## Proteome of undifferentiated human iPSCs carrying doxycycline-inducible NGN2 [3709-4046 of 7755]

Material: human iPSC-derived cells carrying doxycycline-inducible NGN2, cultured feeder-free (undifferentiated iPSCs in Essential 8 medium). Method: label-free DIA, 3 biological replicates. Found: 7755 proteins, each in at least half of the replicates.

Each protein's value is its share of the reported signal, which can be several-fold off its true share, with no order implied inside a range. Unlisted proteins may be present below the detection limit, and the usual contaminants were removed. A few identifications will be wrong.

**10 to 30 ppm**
AP2-associated protein kinase 1 (AAK1) [Q2M2I8]; Protein AAR2 homolog (AAR2) [Q9Y312]; ATP-binding cassette sub-family C member 3 (ABCC3) [O15438]; Actin-related protein 10 (ACTR10) [Q9NZ32]; Adhesion G protein-coupled receptor L2 (ADGRL2) [O95490]; Neuroblast differentiation-associated protein AHNAK (AHNAK) [Q09666]; AH receptor-interacting protein (AIP) [O00170]; CD166 antigen (ALCAM) [Q13740]; Alpha-1,3/1,6-mannosyltransferase ALG2 (ALG2) [Q9H553]; Anaphase-promoting complex subunit 2 (ANAPC2) [Q9UJX6]; Rho GTPase-activating protein 8 (ARHGAP8) [P85298]; Rho guanine nucleotide exchange factor 16 (ARHGEF16) [Q5VV41]; Armadillo repeat-containing protein 8 (ARMC8) [Q8IUR7]; Arylsulfatase L (ARSL) [P51690]; Histone chaperone ASF1A (ASF1A) [Q9Y294]; Activating transcription factor 7-interacting protein 1 (ATF7IP) [Q6VMQ6]; Cysteine protease ATG4B (ATG4B) [Q9Y4P1]; Serine-protein kinase ATM (ATM) [Q13315]; Phospholipid-transporting ATPase IH (ATP11A) [P98196]; V-type proton ATPase subunit F (ATP6V1F) [Q16864]; Ataxin-3 (ATXN3) [P54252]; Late secretory pathway protein AVL9 homolog (AVL9) [Q8NBF6]; Bcl-2 homologous antagonist/killer (BAK1) [Q16611]; 2-oxoisovalerate dehydrogenase subunit beta, mitochondrial (BCKDHB) [P21953]; Bcl-2-like protein 1 (BCL2L1) [Q07817]; Myc box-dependent-interacting protein 1 (BIN1) [O00499]; Bromodomain-containing protein 7 (BRD7) [Q9NPI1].
Bone marrow stromal antigen 2 (BST2) [Q10589]; F-box/WD repeat-containing protein 1A (BTRC) [Q9Y297]; UPF0449 protein C19orf25 (C19orf25) [Q9UFG5]; Glycoprotein-N-acetylgalactosamine 3-beta-galactosyltransferase 1 (C1GALT1) [Q9NS00]; Ashwin (C2orf49) [Q9BVC5]; Splicing factor C9orf78 (C9orf78) [Q9NZ63]; Caspase activity and apoptosis inhibitor 1 (CAAP1) [Q9H8G2]; Voltage-dependent calcium channel subunit alpha-2/delta-2 (CACNA2D2) [Q9NY47]; Caspase-6 (CASP6) [P55212]; E3 ubiquitin-protein ligase Hakai (CBLL1) [Q75N03]; Thyroid transcription factor 1-associated protein 26 (CCDC59) [Q9P031]; Girdin (CCDC88A) [Q3V6T2]; Coiled-coil domain-containing protein 9 (CCDC9) [Q9Y3X0]; G2/mitotic-specific cyclin-B2 (CCNB2) [O95067]; CD63 antigen (CD63) [P08962]; CDP-diacylglycerol--inositol 3-phosphatidyltransferase (CDIPT) [O14735]; Serine/threonine-protein kinase Chk1 (CHEK1) [O14757]; Choline kinase alpha (CHKA) [P35790]; Carbohydrate sulfotransferase 14 (CHST14) [Q8NCH0]; CAP-Gly domain-containing linker protein 1 (CLIP1) [P30622]; Carboxymethylenebutenolidase homolog (CMBL) [Q96DG6]; CCR4-NOT transcription complex subunit 11 (CNOT11) [Q9UKZ1]; Conserved oligomeric Golgi complex subunit 8 (COG8) [Q96MW5]; Catechol O-methyltransferase domain-containing protein 1 (COMTD1) [Q86VU5]; Coronin-7 (CORO7) [P57737]; Cytochrome c oxidase subunit 6A1, mitochondrial (COX6A1) [P12074]; Probable carboxypeptidase X1 (CPXM1) [Q96SM3].
Protein CREG1 (CREG1) [O75629]; Casein kinase I isoform delta (CSNK1D) [P48730]; Cysteine and glycine-rich protein 1 (CSRP1) [P21291]; CTD small phosphatase-like protein 2 (CTDSPL2) [Q05D32]; Cathepsin Z (CTSZ) [Q9UBR2]; Cytoplasmic tRNA 2-thiolation protein 2 (CTU2) [Q2VPK5]; Protein CUSTOS (CUSTOS) [Q96C57]; Homeobox protein cut-like 1 (CUX1) [P39880]; Cytohesin-1 (CYTH1) [Q15438]; Dynactin subunit 5 (DCTN5) [Q9BTE1]; Epithelial discoidin domain-containing receptor 1 (DDR1) [Q08345]; Putative ATP-dependent DNA helicase DDX11-like protein 8 (DDX11L8) [A8MPP1]; DNA methyltransferase 1-associated protein 1 (DMAP1) [Q9NPF5]; DnaJ homolog subfamily C member 17 (DNAJC17) [Q9NVM6]; Aspartyl aminopeptidase (DNPEP) [Q9ULA0]; Deoxyhypusine hydroxylase (DOHH) [Q9BU89]; Dolichyldiphosphatase 1 (DOLPP1) [Q86YN1]; 2-(3-amino-3-carboxypropyl)histidine synthase subunit 1 (DPH1) [Q9BZG8]; Protein dpy-30 homolog (DPY30) [Q9C005]; Dual specificity protein phosphatase 12 (DUSP12) [Q9UNI6]; Endothelin-converting enzyme 1 (ECE1) [P42892]; Elongation factor 1-alpha 2 (EEF1A2) [Q05639]; Selenocysteine-specific elongation factor (EEFSEC) [P57772]; Etoposide-induced protein 2.4 homolog (EI24) [O14681]; Eukaryotic translation initiation factor 1 (EIF1) [P41567]; Eukaryotic translation initiation factor 4E transporter (EIF4ENIF1) [Q9NRA8]; Endonuclease G, mitochondrial (ENDOG) [Q14249].
Histone acetyltransferase p300 (EP300) [Q09472]; E1A-binding protein p400 (EP400) [Q96L91]; Epsin-2 (EPN2) [O95208]; Erbin (ERBIN) [Q96RT1]; Electron transfer flavoprotein-ubiquinone oxidoreductase, mitochondrial (ETFDH) [Q16134]; Ethanolamine kinase 1 (ETNK1) [Q9HBU6]; Exocyst complex component 6B (EXOC6B) [Q9Y2D4]; Exostosin-2 (EXT2) [Q93063]; Protein phosphatase EYA3 (EYA3) [Q99504]; Histone-lysine N-methyltransferase EZH2 (EZH2) [Q15910]; FAS-associated death domain protein (FADD) [Q13158]; Fibroblast growth factor receptor 1 (FGFR1) [P11362]; Acidic fibroblast growth factor intracellular-binding protein (FIBP) [O43427]; Vascular endothelial growth factor receptor 1 (FLT1) [P17948]; Formin-binding protein 1 (FNBP1) [Q96RU3]; Protein furry homolog-like (FRYL) [O94915]; Fibronectin type III and SPRY domain-containing protein 1 (FSD1) [Q9BTV5]; UAP56-interacting factor (FYTTD1) [Q96QD9]; 1,4-alpha-glucan-branching enzyme (GBE1) [Q04446]; Glycerophosphodiester phosphodiesterase 1 (GDE1) [Q9NZC3]; mRNA export factor GLE1 (GLE1) [Q53GS7]; Guanine nucleotide-binding protein subunit alpha-14 (GNA14) [O95837]; Guanine nucleotide-binding protein subunit beta-like protein 1 (GNB1L) [Q9BYB4]; Bifunctional UDP-N-acetylglucosamine 2-epimerase/N-acetylmannosamine kinase (GNE) [Q9Y223]; Golgin subfamily A member 7 (GOLGA7) [Q7Z5G4]; G patch domain-containing protein 4 (GPATCH4) [Q5T3I0]; GPN-loop GTPase 3 (GPN3) [Q9UHW5].
Golgi pH regulator A (GPR89A/GPR89B) [B7ZAQ6]; Glutathione peroxidase 7 (GPX7) [Q96SL4]; Transcription initiation factor IIA subunit 2 (GTF2A2) [P52657]; Putative GTP-binding protein 6 (GTPBP6) [O43824]; GTP-binding protein 8 (GTPBP8) [Q8N3Z3]; Guanylate kinase (GUK1) [Q16774]; Adenosine 5'-monophosphoramidase HINT2 (HINT2) [Q9BX68]; Huntingtin-interacting protein 1-related protein (HIP1R) [O75146]; HLA class I histocompatibility antigen, B alpha chain (HLA-B) [P01889]; Heat shock 70 kDa protein 13 (HSPA13) [P48723]; Serine protease HTRA2, mitochondrial (HTRA2) [O43464]; IgLON family member 5 (IGLON5) [A6NGN9]; Integrator complex subunit 2 (INTS2) [Q9H0H0]; Integrator complex subunit 7 (INTS7) [Q9NVH2]; Integrator complex subunit 8 (INTS8) [Q75QN2]; Integrin alpha-5 (ITGA5) [P08648]; Influenza virus NS1A-binding protein (IVNS1ABP) [Q9Y6Y0]; Junctional adhesion molecule C (JAM3) [Q9BX67]; Bifunctional arginine demethylase and lysyl-hydroxylase JMJD6 (JMJD6) [Q6NYC1]; JmjC domain-containing protein 8 (JMJD8) [Q96S16]; Histone acetyltransferase KAT8 (KAT8) [Q9H7Z6]; E3 ubiquitin-protein ligase KCMF1 (KCMF1) [Q9P0J7]; BTB/POZ domain-containing protein KCTD15 (KCTD15) [Q96SI1]; Lysine-specific demethylase 3A (KDM3A) [Q9Y4C1]; Kin of IRRE-like protein 1 (KIRREL1) [Q96J84]; Protein KRI1 homolog (KRI1) [Q8N9T8]; Leukocyte receptor cluster member 8 (LENG8) [Q96PV6].
Leucine-rich repeat flightless-interacting protein 1 (LRRFIP1) [Q32MZ4]; Leucine-rich repeat neuronal protein 1 (LRRN1) [Q6UXK5]; Protein LTV1 homolog (LTV1) [Q96GA3]; Protein LZIC (LZIC) [Q8WZA0]; Leucine zipper putative tumor suppressor 2 (LZTS2) [Q9BRK4]; Dual specificity mitogen-activated protein kinase kinase 3 (MAP2K3) [P46734]; Dual specificity mitogen-activated protein kinase kinase 7 (MAP2K7) [O14733]; Mitogen-activated protein kinase kinase kinase 7 (MAP3K7) [O43318]; Protein max (MAX) [P61244]; Induced myeloid leukemia cell differentiation protein Mcl-1 (MCL1) [Q07820]; NADP-dependent malic enzyme, mitochondrial (ME3) [Q16798]; Mediator of RNA polymerase II transcription subunit 14 (MED14) [O60244]; Mediator of RNA polymerase II transcription subunit 15 (MED15) [Q96RN5]; Mediator of RNA polymerase II transcription subunit 27 (MED27) [Q6P2C8]; Mediator of RNA polymerase II transcription subunit 6 (MED6) [O75586]; Ribosome assembly protein METTL17, mitochondrial (METTL17) [Q9H7H0]; Mitofusin-1 (MFN1) [Q8IWA4]; Alpha-1,3-mannosyl-glycoprotein 2-beta-N-acetylglucosaminyltransferase (MGAT1) [P26572]; [F-actin]-monooxygenase MICAL1 (MICAL1) [Q8TDZ2]; GATOR2 complex protein MIOS (MIOS) [Q9NXC5]; Matrix metalloproteinase-15 (MMP15) [P51511]; Mannose-6-phosphate isomerase (MPI) [P34949]; C-type mannose receptor 2 (MRC2) [Q9UBG0]; Methionine synthase (MTR) [Q99707]; Metaxin-3 (MTX3) [Q5HYI7]; Mevalonate kinase (MVK) [Q03426]; Myeloid differentiation primary response protein MyD88 (MYD88) [Q99836].
Unconventional myosin-VI (MYO6) [Q9UM54]; N-alpha-acetyltransferase 40 (NAA40) [Q86UY6]; NAD kinase (NADK) [O95544]; Nuclear cap-binding protein subunit 3 (NCBP3) [Q53F19]; Kinetochore protein NDC80 homolog (NDC80) [O14777]; Protein NDRG2 (NDRG2) [Q9UN36]; Negative elongation factor E (NELFE) [P18615]; NF-X1-type zinc finger protein NFXL1 (NFXL1) [Q6ZNB6]; NF-kappa-B-activating protein (NKAP) [Q8N5F7]; Nitric oxide-associated protein 1 (NOA1) [Q8NC60]; NOP protein chaperone 1 (NOPCHAP1) [Q8N5I9]; Ribosyldihydronicotinamide dehydrogenase [quinone] (NQO2) [P16083]; Neuropilin-2 (NRP2) [O60462]; Histone-lysine N-methyltransferase NSD2 (NSD2) [O96028]; Non-structural maintenance of chromosomes element 3 homolog (NSMCE3) [Q96MG7]; Cytosolic 5'-nucleotidase 3A (NT5C3A) [Q9H0P0]; Nucleobindin-2 (NUCB2) [P80303]; ADP-ribose pyrophosphatase, mitochondrial (NUDT9) [Q9BW91]; Dehydrodolichyl diphosphate synthase complex subunit NUS1 (NUS1) [Q96E22]; ADP-ribose glycohydrolase OARD1 (OARD1) [Q9Y530]; Optic atrophy 3 protein (OPA3) [Q9H6K4]; Oxysterol-binding protein-related protein 1 (OSBPL1A) [Q9BXW6]; Phosphofurin acidic cluster sorting protein 1 (PACS1) [Q6VY07]; Paladin (PALD1) [Q9ULE6]; Palladin (PALLD) [Q8WX93]; Pantothenate kinase 3 (PANK3) [Q9H999]; Protein PAT1 homolog 1 (PATL1) [Q86TB9].
Protocadherin beta-8 (PCDHB8/PCDHB3) [Q9UN66]; Programmed cell death protein 4 (PDCD4) [Q53EL6]; Peroxisomal ATPase PEX1 (PEX1) [O43933]; Peroxisomal membrane protein PEX14 (PEX14) [O75381]; Peroxisomal biogenesis factor 19 (PEX19) [P40855]; PHD finger protein 23 (PHF23) [Q9BUL5]; E3 SUMO-protein ligase PIAS2 (PIAS2) [O75928]; Phosphatidylinositol transfer protein alpha isoform (PITPNA) [Q00169]; Cytoplasmic phosphatidylinositol transfer protein 1 (PITPNC1) [Q9UKF7]; Plakophilin-4 (PKP4) [Q99569]; Phospholipid phosphatase 2 (PLPP2) [O43688]; Phospholipid phosphatase 3 (PLPP3) [O14495]; PMS1 protein homolog 1 (PMS1) [P54277]; DNA polymerase alpha subunit B (POLA2) [Q14181]; DNA polymerase delta subunit 3 (POLD3) [Q15054]; DNA-directed RNA polymerases I, II, and III subunit RPABC4 (POLR2K) [P53803]; DNA-directed RNA polymerase III subunit RPC5 (POLR3E) [Q9NVU0]; Ribonuclease P protein subunit p29 (POP4) [O95707]; Liprin-beta-1 (PPFIBP1) [Q86W92]; Peptidyl-prolyl cis-trans isomerase C (PPIC) [P45877]; Protoporphyrinogen oxidase (PPOX) [P50336]; Serine/threonine-protein phosphatase 2A 55 kDa regulatory subunit B delta isoform (PPP2R2D) [Q66LE6]; Calcineurin subunit B type 1 (PPP3R1) [P63098]; Serine/threonine-protein phosphatase 6 regulatory subunit 1 (PPP6R1) [Q9UPN7]; Prolyl endopeptidase-like (PREPL) [Q4J6C6]; 5'-AMP-activated protein kinase subunit gamma-2 (PRKAG2) [Q9UGJ0]; Protein kinase C zeta type (PRKCZ) [Q05513].
Serine/threonine-protein kinase D2 (PRKD2) [Q9BZL6]; Prostasin (PRSS8) [Q16651]; Prostamide/prostaglandin F synthase (PRXL2B) [Q8TBF2]; 26S proteasome non-ATPase regulatory subunit 10 (PSMD10) [O75832]; Receptor-type tyrosine-protein phosphatase gamma (PTPRG) [P23470]; PX domain-containing protein kinase-like protein (PXK) [Q7Z7A4]; Glutaminyl-peptide cyclotransferase-like protein (QPCTL) [Q9NXS2]; Ras-related protein Rab-25 (RAB25) [P57735]; Prenylated Rab acceptor protein 1 (RABAC1) [Q9UI14]; Geranylgeranyl transferase type-2 subunit beta (RABGGTB) [P53611]; Guanine nucleotide exchange factor MSS4 (RABIF) [P47224]; Rab-like protein 2A (RABL2A) [Q9UBK7]; Ras-specific guanine nucleotide-releasing factor RalGPS2 (RALGPS2) [Q86X27]; Ran-binding protein 9 (RANBP9) [Q96S59]; Ras-related protein Rap-2b (RAP2B) [P61225]; Ras GTPase-activating protein 1 (RASA1) [P20936]; Ras GTPase-activating protein 2 (RASA2) [Q15283]; Ras GTPase-activating protein 3 (RASA3) [Q14644]; Ras GTPase-activating protein nGAP (RASAL2) [Q9UJF2]; Retinoblastoma-associated protein (RB1) [P06400]; E3 ubiquitin-protein ligase RBBP6 (RBBP6) [Q7Z6E9]; E3 ubiquitin-protein ligase RBX1 (RBX1) [P62877]; Protein XRP2 (RP2) [O75695]; Ribosomal protein eL22-like (RPL22L1) [Q6P5R6]; Regulation of nuclear pre-mRNA domain-containing protein 1B (RPRD1B) [Q9NQG5]; Small ribosomal subunit protein eS4, Y isoform 1 (RPS4Y1) [P22090]; Ras-related GTP-binding protein D (RRAGD) [Q9NQL2].
Retrotransposon Gag-like protein 8A (RTL8A) [Q9BWD3]; Histone deacetylase complex subunit SAP30 (SAP30) [O75446]; Scavenger receptor class B member 1 (SCARB1) [Q8WTV0]; Sec1 family domain-containing protein 2 (SCFD2) [Q8WU76]; Short coiled-coil protein (SCOC) [Q9UIL1]; Splicing regulator SDE2 (SDE2) [Q6IQ49]; 45 kDa calcium-binding protein (SDF4) [Q9BRK5]; Protein transport protein Sec24D (SEC24D) [O94855]; Selenoprotein N (SELENON) [Q9NZV5]; Serpin B8 (SERPINB8) [P50452]; Histone-lysine N-methyltransferase SETD1A (SETD1A) [O15047]; Splicing factor, suppressor of white-apricot homolog (SFSWAP) [Q12872]; Leucine-rich repeat protein SHOC-2 (SHOC2) [Q9UQ13]; Protein Shroom2 (SHROOM2) [Q13796]; SIN3-HDAC complex-associated factor (SINHCAF) [Q9NP50]; Signal-induced proliferation-associated 1-like protein 1 (SIPA1L1) [O43166]; NAD-dependent protein deacetylase sirtuin-1 (SIRT1) [Q96EB6]; NAD-dependent protein deacylase sirtuin-5, mitochondrial (SIRT5) [Q9NXA8]; SLAIN motif-containing protein 2 (SLAIN2) [Q9P270]; Solute carrier family 12 member 2 (SLC12A2) [P55011]; Solute carrier family 12 member 7 (SLC12A7) [Q9Y666]; Mitochondrial ornithine transporter 1 (SLC25A15) [Q9Y619]; Glucose-6-phosphate exchanger SLC37A4 (SLC37A4) [O43826]; Sodium- and chloride-dependent creatine transporter 1 (SLC6A8) [P48029]; Protein SLFN14 (SLFN14) [P0C7P3]; Essential MCU regulator, mitochondrial (SMDT1) [Q9H4I9]; Telomerase-binding protein EST1A (SMG6) [Q86US8].
Sorting nexin-4 (SNX4) [O95219]; Transcription factor Sp1 (SP1) [P08047]; Cytospin-A (SPECC1L) [Q69YQ0]; Msx2-interacting protein (SPEN) [Q96T58]; Kunitz-type protease inhibitor 1 (SPINT1) [O43278]; RNA polymerase II subunit A C-terminal domain phosphatase SSU72 (SSU72) [Q9NP77]; Cohesin subunit SA-1 (STAG1) [Q8WVM7]; Serine/threonine-protein kinase 4 (STK4) [Q13043]; Syntaxin-3 (STX3) [Q13277]; Small ubiquitin-related modifier 3 (SUMO3) [P55854]; Synaptogyrin-1 (SYNGR1) [O43759]; Synaptotagmin-6 (SYT6) [Q5T7P8]; TGF-beta-activated kinase 1 and MAP3K7-binding protein 2 (TAB2) [Q9NYJ8]; TRPM8 channel-associated factor 1 (TCAF1) [Q9Y4C2]; Transcription factor 20 (TCF20) [Q9UGU0]; Tyrosyl-DNA phosphodiesterase 2 (TDP2) [O95551]; Teneurin-3 (TENM3) [Q9P273]; Telomeric repeat-binding factor 2 (TERF2) [Q15554]; Probable tRNA(His) guanylyltransferase (THG1L) [Q9NWX6]; Mitochondrial import inner membrane translocase subunit Tim10 B (TIMM10B) [Q9Y5J6]; Transmembrane emp24 domain-containing protein 3 (TMED3) [Q9Y3Q3]; Transmembrane protein 223 (TMEM223) [A0PJW6]; Transmembrane protein 70, mitochondrial (TMEM70) [Q9BUB7]; Toll-interacting protein (TOLLIP) [Q9H0E2]; Torsin-1A (TOR1A) [O14656]; Torsin-1B (TOR1B) [O14657]; TOX high mobility group box family member 4 (TOX4) [O94842].
Tumor protein p53-inducible protein 11 (TP53I11) [O14683]; Tripeptidyl-peptidase 1 (TPP1) [O14773]; Trafficking protein particle complex subunit 11 (TRAPPC11) [Q7Z392]; Trafficking protein particle complex subunit 12 (TRAPPC12) [Q8WVT3]; Tripartite motif-containing protein 2 (TRIM2) [Q9C040]; Tripartite motif-containing protein 26 (TRIM26) [Q12899]; E3 ubiquitin-protein ligase TRIM65 (TRIM65) [Q6PJ69]; Multifunctional methyltransferase subunit TRM112-like protein (TRMT112) [Q9UI30]; tRNA (uracil-5-)-methyltransferase homolog A (TRMT2A) [Q8IZ69]; CCA tRNA nucleotidyltransferase 1, mitochondrial (TRNT1) [Q96Q11]; TSC22 domain family protein 2 (TSC22D2) [O75157]; Tetraspanin-13 (TSPAN13) [O95857]; Testis-specific Y-encoded-like protein 1 (TSPYL1) [Q9H0U9]; Tetratricopeptide repeat protein 27 (TTC27) [Q6P3X3]; Dual specificity protein kinase TTK (TTK) [P33981]; Gamma-tubulin complex component 3 (TUBGCP3) [Q96CW5]; Gamma-tubulin complex component 4 (TUBGCP4) [Q9UGJ1]; Ubiquitin-conjugating enzyme E2 Q1 (UBE2Q1) [Q7Z7E8]; Ubiquitin-protein ligase E3C (UBE3C) [Q15386]; Unconventional prefoldin RPB5 interactor 1 (URI1) [O94763]; Ubiquitin carboxyl-terminal hydrolase 13 (USP13) [Q92995]; Spermatogenesis-defective protein 39 homolog (VIPAS39) [Q9H9C1]; Vacuolar protein sorting-associated protein 11 homolog (VPS11) [Q9H270]; Intermembrane lipid transfer protein VPS13C (VPS13C) [Q709C8]; Vacuolar protein sorting-associated protein 18 homolog (VPS18) [Q9P253]; Vacuolar protein sorting-associated protein 52 homolog (VPS52) [Q8N1B4]; tRNA (guanine-N(7)-)-methyltransferase non-catalytic subunit WDR4 (WDR4) [P57081].
WD repeat-containing protein 55 (WDR55) [Q9H6Y2]; WD repeat-containing protein 89 (WDR89) [Q96FK6]; Serine/threonine-protein kinase WNK2 (WNK2) [Q9Y3S1]; ATPase WRNIP1 (WRNIP1) [Q96S55]; Exportin-6 (XPO6) [Q96QU8]; Endoribonuclease YbeY (YBEY) [P58557]; Protein YIF1B (YIF1B) [Q5BJH7]; Protein YIPF4 (YIPF4) [Q9BSR8]; Splicing factor YJU2 (YJU2) [Q9BW85]; Zinc finger MYND domain-containing protein 11 (ZMYND11) [Q15326]; Zinc finger protein 24 (ZNF24) [P17028]; E3 SUMO-protein ligase ZNF451 (ZNF451) [Q9Y4E5]; Zinc finger protein 516 (ZNF516) [Q92618]; Zinc finger HIT domain-containing protein 3 (ZNHIT3) [Q15649].